== TMUB2 (Transmembrane and ubiquitin-like domain-containing protein 2) in Homo sapiens ==

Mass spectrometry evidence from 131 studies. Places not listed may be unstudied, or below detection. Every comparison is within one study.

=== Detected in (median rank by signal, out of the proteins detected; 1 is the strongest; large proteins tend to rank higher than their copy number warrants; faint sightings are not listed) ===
• 451Lu cells | rank 1300 of 4000 (1 study)
• LX-2 cells | rank 3100 of 7300 (2 studies, 2300 to 3900)
• MDA-MB-231 cells | rank 3900 of 9300 (5 studies, 1500 to 6600)
• ERα-CALUX cells | rank 2800 of 4700 (1 study)
• A549-ACE2 cells (Homo sapiens with Severe acute respiratory syndrome-related coronavirus) | rank 3100 of 5700 (1 study)
• blood neutrophils | rank 2600 of 4000 (1 study)
• TT cells | rank 3800 of 8100 (1 study)
• U2OS cells | rank 3600 of 7500 (6 studies, 2100 to 4700)
• SK-MEL-28 cells | rank 4400 of 11000 (1 study)
• COR-L24 cells | rank 4000 of 8500 (1 study)
• OV231 cells | rank 3700 of 7200 (1 study)
• Hs 578T cells | rank 3300 of 5800 (1 study)
• A549 cells (Homo sapiens with Influenza A virus) | rank 4200 of 8800 (2 studies, 3900 to 4500)
• IMR-90 cells | rank 3900 of 7500 (1 study)
• KYSE-270 cells | rank 4100 of 8300 (1 study)
• PEO1 cells | rank 3600 of 6300 (1 study)
• A549-ACE2 cells | rank 3500 of 6000 (2 studies, 3000 to 4100)
• fibroblasts | rank 4100 of 7600 (1 study)
• SU.86.86 cells | rank 4200 of 7900 (1 study)
• THP-1 macrophages | rank 4000 of 7100 (1 study)
• Flp-In T-REx 293 cells | rank 4400 of 8300 (1 study)
• THP-1 macrophages (Homo sapiens with Vaccinia virus) | rank 4100 of 7200 (1 study)
• induced pluripotent stem cells | rank 4300 of 7900 (1 study)
• HCT116 cells | rank 4400 of 8300 (5 studies, 3500 to 6200)
• HEK293T cells | rank 4500 of 8600 (5 studies, 3100 to 7000)
• HEK293 cells | rank 4100 of 7100 (7 studies, 2500 to 5200)
• A549-ACE2 cells (Homo sapiens with Severe acute respiratory syndrome coronavirus 2) | rank 3800 of 6000 (2 studies, 3300 to 4200)
• N/TERT-1 keratinocytes | rank 4100 of 6900 (1 study)
• Calu-3 cells | rank 4200 of 7400 (2 studies, 3600 to 4900)
• A549 cells (Homo sapiens with Influenza B virus) | rank 3700 of 5300 (1 study)
• D283 Med cells | rank 4900 of 9600 (1 study)
• 22Rv1 cells | rank 4300 of 7300 (1 study)
• LS180 cells | rank 5300 of 11000 (1 study)
• PC-3 cells | rank 4400 of 7500 (4 studies, 3100 to 5000)
• A549 cells | rank 4600 of 8200 (6 studies, 4000 to 5500)
• MCF-7 cells | rank 4500 of 7800 (3 studies, 3200 to 4800)
• HAP1 cells | rank 4700 of 8300 (2 studies, 3900 to 5400)
• AML cells | rank 4000 of 6000 (1 study)
• Huh7 cells (Homo sapiens with SARS coronavirus) | rank 4200 of 6500 (1 study)
• GAMG cells | rank 4400 of 7000 (2 studies, 4000 to 4800)
• 1321N1 cells | rank 5500 of 11000 (1 study)
• PANC-1 cells | rank 4900 of 8600 (1 study)
• OVCAR-3 cells | rank 4600 of 7300 (1 study)
• microglia | rank 4600 of 7200 (1 study)
• A431 cells | rank 4800 of 8000 (2 studies, 4600 to 5100)
• DLD-1 cells | rank 5200 of 9300 (2 studies, 4300 to 6100)
• HT-1080 cells | rank 4900 of 8200 (1 study)
• MFM223 and MDA-MB-231 cells | rank 4500 of 6900 (1 study)
• embryonic stem cells | rank 4700 of 7200 (1 study)
• K562 cells | rank 5000 of 8300 (2 studies, 4900 to 5200)
• Huh7 cells (Homo sapiens with MERS coronavirus) | rank 4600 of 6900 (1 study)
• SK-MEL-2 cells | rank 5000 of 8000 (1 study)
• OECM-1 cells | rank 4600 of 6700 (1 study)
• U-87 MG cells | rank 5000 of 7900 (2 studies, 5000 to 5100)
• HepG2 cells | rank 5300 of 8900 (2 studies, 5200 to 5500)
• SW620 cells | rank 4800 of 7200 (1 study)
• MDA-MB-468 cells | rank 6000 of 11000 (1 study)
• THP-1 cells | rank 4800 of 7100 (1 study)
• iPSC-derived macrophages | rank 5500 of 9100 (1 study)
• LM2 cells | rank 5000 of 7400 (1 study)
• MIA PaCa-2 cells | rank 5100 of 7800 (2 studies, 4800 to 5400)
• OCI-Ly1 cells | rank 5200 of 7900 (1 study)
• valve interstitial cells | rank 5100 of 7600 (1 study)
• Jurkat cells | rank 5400 of 8400 (3 studies, 3500 to 5500)
• Huh7 cells | rank 5500 of 8600 (4 studies, 3900 to 6900)
• LPS141 cells | rank 5300 of 8200 (1 study)
• NCI-H1975 cells | rank 5300 of 7900 (1 study)
• NALM-6 cells | rank 5400 of 8100 (1 study)
• ARPE-19 cells | rank 5500 of 8300 (1 study)
• prefrontal cortex | rank 5600 of 8500 (1 study)
• BLM cells | rank 5400 of 7700 (1 study)
• SW480 cells | rank 5800 of 8800 (2 studies, 5400 to 6100)
• SW1463 cells | rank 5800 of 8600 (1 study)
• BT-20 cells | rank 5700 of 8100 (1 study)
• kidney tubular epithelial cells | rank 6300 of 9200 (1 study)
• prostate cancer cells | rank 6700 of 9600 (1 study)

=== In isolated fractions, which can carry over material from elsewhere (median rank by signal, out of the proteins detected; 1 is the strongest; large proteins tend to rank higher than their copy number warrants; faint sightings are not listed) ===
• HEK293T cells, SEC61b-positive ER membrane vesicles | rank 460 of 1700 (1 study)
• neuroblastoma xenograft, plasma membrane | rank 820 of 4400 (1 study)
• MDA-MB-231 cells, membranes | rank 850 of 4300 (1 study)
• NB-EBC1 cells, plasma membrane | rank 970 of 5000 (1 study)
• A549 cells, early endosomes (Homo sapiens with Influenza A virus) | rank 1200 of 7400 (1 study)
• A549 cells, late endosomes (Homo sapiens with Influenza A virus) | rank 1400 of 7200 (1 study)
• NLF cells, plasma membrane | rank 1200 of 4300 (1 study)

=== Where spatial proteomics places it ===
• endoplasmic reticulum | Flp-In 293 cells, HEK293 cells, SGBS adipocytes, iNeurons, A549 cells
• endoplasmic reticulum, including peroxisome | HCC827 cells, NCI-H322 cells

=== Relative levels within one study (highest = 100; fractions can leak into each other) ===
• biliary tract cancer cell lines 100, central nervous system cancer cell lines 89, autonomic ganglia cancer cell lines 74, kidney cancer cell lines 68, down to haematopoietic and lymphoid cancer cell lines 21
• HCC1569 cells 100, BT-549 cells 85, HCC70 cells 75, HCC1954 cells 62, down to SK-BR-3 cells 45
• SUM149PT cells 100, HCC1143 cells 86, MDA-MB-157 cells 81, HCC38 cells 76, down to HCC1419 cells 48
• DND-41 cells 100, HPB-ALL cells 96, PEER cells 88, COG-LL-394h cells 87, down to CCRF-SB cells 38
• fractions of HEK293T cells: REEP5-positive ER membrane vesicles 100, microsomes 17, whole 8
• fractions of HEK293T cells: SEC61b-positive ER membrane vesicles 100, microsomes 12, whole 4
• fractions of MDA-MB-231 cells: motile vesicles 100, blebbisomes 86, large extracellular vesicles 22, small extracellular vesicles 13

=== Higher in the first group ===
• riboflavin-deficient vs 1 µM riboflavin medium, 144 h [human A375 melanoma cells]: 1.5x (n=5)
• 3D culture vs 2D adherent culture, control shGFP cells [human A673 Ewing sarcoma cells]: 1.4x (n=3)
• osteogenic induction for 14 days vs growth medium (day 0), mock control cells [human ASC/TERT1 adipose-derived mesenchymal stem cells carrying an empty vector]: quantified only in mock day 14 (n=3)
• p53 and p62 double knockdown vs control shRNA [cultured human cancer cells carrying mutant p53 R273H]: 1.8x (n=2)
• BRG1 knockout after 8 months vs early time point [human HCT116 colorectal cancer cells]: 1.6x (n=2)
• auxin-induced UPF1 depletion (24 h) vs DMSO [human HCT116 cells with auxin-inducible degron-tagged UPF1]: 1.5x (n=4)
• hypoxia (1% O2, 1 week) vs normoxia (21% O2) [human HEK293 wild-type cells]: 1.6x (n=3)
• chronic heat stress 39 °C for 1 day vs 37 °C, wild type [human HEK293T cells]: 1.6x (n=3)
• chronic heat stress 39 °C for 4 days vs 37 °C, wild type [human HEK293T cells]: 1.6x (n=3)
• elesclomol with CuCl2 vs vehicle (DMSO) [human HT-1080 fibrosarcoma cells]: 1.5x (n=3)
• RSL3 vs vehicle (DMSO) [human HT-1080 fibrosarcoma cells]: 1.5x (n=3)
• CDS2 knockout vs control sgRNA [human K562 leukemia cells]: 1.7x (n=4)
• FGF2 (24 h) vs control [human MCF-7 breast cancer cells]: quantified only in FGF2 24 h (n=3)
• long-term estrogen deprivation vs parental regular medium [human MCF7 breast cancer cells]: 2.3x (n=3)
• BMH-21 (18 h) vs untreated [human MDA-MB-231 breast cancer cells]: 1.6x (n=5)
• hydroxychloroquine vs water control [human MIA PaCa-2 pancreatic cancer cells]: quantified only in HCQ (n=3)
• CDS2 knockout vs control sgRNA [human NCI-H2030 lung cancer cells]: 1.8x (n=4)
• doxycycline-induced CDS2 knockout vs DMSO vehicle [human OMM2.5 uveal melanoma cells expressing Cas9 with a doxycycline-inducible CDS2 sgRNA]: 1.4x (n=3)
• JWJ-01-306 (5 days) vs DMSO [human pancreatic ductal adenocarcinoma cells]: 2.3x (n=3)
• sotorasib plus JWJ-01-306 vs sotorasib alone (5 days) [human pancreatic ductal adenocarcinoma cells]: 2x (n=3)
• 500 nM brequinar (7 days) vs DMSO [human PaTu-8902 pancreatic cancer cells]: 1.6x (n=3)
• 5 uM brequinar (7 days) vs DMSO [human PaTu-8902 pancreatic cancer cells]: 1.9x (n=3)
• PC3 prostate cancer cells vs benign RWPE-1 cells, both in MEM [human PC3 prostate cancer cells vs human RWPE-1 benign prostate epithelial cells]: 3x (n=3)
• differentiation for 10 days vs undifferentiated, wild type [human SH-SY5Y neuroblastoma cells]: 3.4x (n=3)
• DON plus prostratin vs untreated [human U1 promonocytic cells latently infected with HIV-1]: 1.4x (n=3)
• temozolomide for 6 days vs untreated [human U251 glioblastoma cells under continuous temozolomide treatment]: 1.8x (n=5)
• temozolomide for 10 days vs untreated [human U251 glioblastoma cells under continuous temozolomide treatment]: 1.8x (n=5)

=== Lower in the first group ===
• 6 Gy irradiation (48 h) vs untreated, in PBRM1 knockout cells [human 1BR3-hTERT immortalized fibroblasts]: 1.5x (n=2)
• SARS-CoV-2 infection (24 h) vs mock [human Calu-3 cells]: 1.4x (n=3)
• 14 days of differentiation (PBS) vs undifferentiated [human neural stem cells differentiated in culture for 14 days vs human neural stem cells in culture]: 1.6x (n=3)
• BI03058451 (1 µM, 24 h) vs DMSO [human HEK293 cells]: 1.5x (n=3)
• cycloheximide (100 µg/ml, 24 h) vs DMSO [human HEK293 cells]: 1.8x (n=3)
• CC-885 (1 µM, 24 h) vs DMSO [human HEK293 cells]: 1.8x (n=3)
• passage 0 vs day 17 of differentiation [human induced pluripotent stem cells differentiated into keratinocytes in culture]: 1.8x (n=5)
• chronic BRAF-inhibitor resistant vs parental, both DMSO-treated [human K029A melanoma cells]: 2.1x (n=3)
• imatinib-resistant ImR vs parental K562, both drug-free [human K562 chronic myeloid leukemia cells and their imatinib-resistant derivative ImR]: 1.6x (n=4)
• palbociclib (7 days) vs DMSO, serum-free medium for the last 24 h [human MDA-MB-231 breast cancer cells]: 1.8x (n=3)
• ALKAL2 with lorlatinib vs ALKAL2 alone, 24 h [human NB1 neuroblastoma cells]: 1.5x (n=2)
• hypoxia vs normoxia, both at pH 7.4 [human SW1222 colorectal cancer cells]: 1.6x (n=3)
• SW620 vs SW480 cells [human SW620 colorectal adenocarcinoma cells vs human SW480 colorectal adenocarcinoma cells]: 1.7x (n=3)

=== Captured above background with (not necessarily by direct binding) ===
• ER-tag anti-HA IP vs control-tag IP [human HEK293T cells expressing EMC3-mScarlet epitope-tag constructs]: quantified only in ER IP (n=3)

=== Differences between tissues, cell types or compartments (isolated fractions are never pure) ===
• microsomes vs cell lysate [human HEK293T cells expressing cleavable epitope-tagged SEC61b]: 2.4x higher (n=3)
• HepG2 cells vs PH5CH hepatocytes [Homo sapiens]: 5.2x lower (n=3)
• hiPS cells vs HEK293 cells, both carrying inducible KRAB-dCas9 [Homo sapiens]: 4.7x higher (n=3)
• MoVes vs small EVs [extracellular vesicles from human MDA-MB-231 breast cancer cells]: 8.1x higher (n=3)

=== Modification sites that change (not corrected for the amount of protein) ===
• S120 phosphorylation (Q71RG4): vvDD-IL2 vaccinia virus infection vs mock [human PANC-1 pancreatic carcinoma cells]: 1.4x higher (n=4)